== Protein changes in mouse embryonic stem cells after 6 hours of epiblast-like cell induction ==

Mouse E14TG2a embryonic stem cells in the naive pluripotent state were switched into epiblast-like cell induction conditions, which typically contain activin A and FGF2, and compared with uninduced cells after 6 hours. Whole-cell proteomes were measured by label-free mass spectrometry.

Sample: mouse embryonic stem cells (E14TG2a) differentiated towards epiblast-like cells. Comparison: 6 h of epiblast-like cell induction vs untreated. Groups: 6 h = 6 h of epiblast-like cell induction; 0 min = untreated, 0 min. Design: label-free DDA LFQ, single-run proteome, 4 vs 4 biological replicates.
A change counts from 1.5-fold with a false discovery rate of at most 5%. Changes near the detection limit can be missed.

Of 6917 proteins tested, 39 were higher and 9 lower in “6 h” than in “0 min”.

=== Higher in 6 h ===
- Cavin1 Caveolae-associated protein 1 [O54724] | 74-fold, 4/4 agree
- Odc1 Ornithine decarboxylase [P00860] | 74-fold, 4/4 agree
- Nab2 NGFI-A-binding protein 2 [Q61127] | 61-fold, 4/4 agree
- Trh Pro-thyrotropin-releasing hormone [Q62361] | 38-fold, 4/4 agree
- Anxa2 Annexin A2 [P07356] | 13-fold, 4/4 agree
- Dbf4 Protein DBF4 homolog A [Q9QZ41] | 11-fold, 4/4 agree
- Fat1 FAT atypical cadherin 1 [F2Z4A3] | 9.4-fold, 4/4 agree
- Dnmt3l DNA (cytosine-5)-methyltransferase 3-like [Q9CWR8] | 7.4-fold, 4/4 agree
- Zic3 Zinc finger protein ZIC 3 [Q62521] | 4.2-fold, 4/4 agree
- Plin2 Perilipin-2 [P43883] | 4-fold, 3/3 agree
- Iap IgE-binding protein [P03975] | 3.8-fold, 4/4 agree
- Nodal Nodal [P43021] | 3.7-fold, 4/4 agree
- Serpinb9b R86 [Q9DAV6] | 3.5-fold, 4/4 agree
- Plec Plectin [Q9QXS1] | 3.1-fold, 4/4 agree
- Nefm Neurofilament medium polypeptide [P08553] | 3-fold, 4/4 agree
- Tpbg Trophoblast glycoprotein [Q9Z0L0] | 3-fold, 4/4 agree
- Skp2 S-phase kinase-associated protein 2 [Q9Z0Z3] | 2.9-fold, 4/4 agree
- Hmgcr 3-hydroxy-3-methylglutaryl-coenzyme A reductase [Q01237] | 2.7-fold, 4/4 agree
- Dsp Desmoplakin [E9Q557] | 2.6-fold, 4/4 agree
- Lire1 LINE-1 retrotransposable element ORF1 protein [P11260] | 2.6-fold, 4/4 agree
- Cdc20 Cell division cycle protein 20 homolog [Q9JJ66] | 2.4-fold, 4/4 agree
- Zic2 Zinc finger protein ZIC 2 [Q62520] | 2.3-fold, 4/4 agree
- Epha2 Ephrin type-A receptor 2 [Q03145] | 2.2-fold, 4/4 agree
- Fam107b Protein FAM107B [Q3TGF2] | 2.1-fold, 4/4 agree
- Sfn 14-3-3 protein sigma [O70456] | 2-fold, 4/4 agree
- Nefl Neurofilament light polypeptide [P08551] | 2-fold, 4/4 agree
- Rbis Ribosomal biogenesis factor [Q0VG62] | 1.8-fold, 4/4 agree
- Nop53 Ribosome biogenesis protein NOP53 [Q8BK35] | 1.8-fold, 4/4 agree
- Jmjd1c Probable JmjC domain-containing histone demethylation protein 2C [Q69ZK6] | 1.7-fold, 4/4 agree
- Ahnak AHNAK nucleoprotein [E9Q616] | 1.7-fold, 4/4 agree
- Sqstm1 Sequestosome-1 [Q64337] | 1.7-fold, 4/4 agree
- Ajuba LIM domain-containing protein ajuba [Q91XC0] | 1.7-fold, 4/4 agree
- Sh3bp5l SH3 domain-binding protein 5-like [Q99LH9] | 1.7-fold, 4/4 agree
- Ca2 Carbonic anhydrase 2 [P00920] | 1.7-fold, 4/4 agree
- Jarid2 Protein Jumonji [Q62315] | 1.7-fold, 4/4 agree
- Ect2 Protein ECT2 [Q07139] | 1.6-fold, 4/4 agree
- Cep192 Centrosomal protein 192 [E9Q4Y4] | 1.6-fold, 4/4 agree
- Ube2s Ubiquitin-conjugating enzyme E2 S [Q921J4] | 1.6-fold, 4/4 agree
- Plekhf1 Pleckstrin homology domain-containing family F member 1 [Q3TB82] | 1.5-fold, 4/4 agree

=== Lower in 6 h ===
- Parp9 Protein mono-ADP-ribosyltransferase PARP9 [Q8CAS9] | 16-fold, 2/2 agree
- Kit Mast/stem cell growth factor receptor Kit [P05532] | 3.1-fold, 4/4 agree
- Eef2k Eukaryotic elongation factor 2 kinase [O08796] | 2.2-fold, 4/4 agree
- Kdm4a Lysine-specific demethylase 4A [Q8BW72] | 2-fold, 3/3 agree
- Tfcp2l1 Transcription factor CP2-like protein 1 [Q3UNW5] | 2-fold, 4/4 agree
- Pwwp3a PWWP domain-containing DNA repair factor 3A [Q6DID5] | 1.8-fold, 4/4 agree
- Kank2 KN motif and ankyrin repeat domain-containing protein 2 [Q8BX02] | 1.7-fold, 4/4 agree
- Icam1 Intercellular adhesion molecule 1 [P13597] | 1.7-fold, 4/4 agree
- Ctnnb1 Catenin beta-1 [Q02248] | 1.5-fold, 4/4 agree

Several of the strongest increases are immediate-early or growth-signal targets, including Nab2 and ornithine decarboxylase (Odc1), and the Nodal and Zic2/Zic3 rises point to early activation of epiblast programmes. Kit and Tfcp2l1, markers of naive pluripotency, are already lower at this point.